Pseudomonas aeruginosa PA0285 (EAL domain-containing protein)

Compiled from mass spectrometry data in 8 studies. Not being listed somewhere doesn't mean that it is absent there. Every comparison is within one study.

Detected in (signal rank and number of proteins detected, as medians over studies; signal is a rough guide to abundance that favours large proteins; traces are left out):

• cultured cells (Pseudomonas aeruginosa with Pseudomonas phage WCHPA-P1): no. 1300 of 3400 (1 study)
• cultured cells (Pseudomonas aeruginosa with Pseudomonas phage phiKZ): no. 1800 of 3000 (2 studies, 1700 to 1900)
• cultured cells: no. 2000 of 3500 (6 studies, 900 to 2600)

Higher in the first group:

• aztreonam (4 h) vs untreated 4 h control — Pseudomonas aeruginosa clinical isolate LESB58 grown in cation-adjusted Mueller-Hinton broth — 2-fold (n=4)
• carbenicillin (4 h) vs untreated 4 h control — Pseudomonas aeruginosa clinical isolate LESB58 grown in cation-adjusted Mueller-Hinton broth — 5.3-fold (n=4)

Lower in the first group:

• oxaborole-resistant mutant 5 vs wild type — Pseudomonas aeruginosa cultured in LB medium to early stationary phase — 1.6-fold (n=4)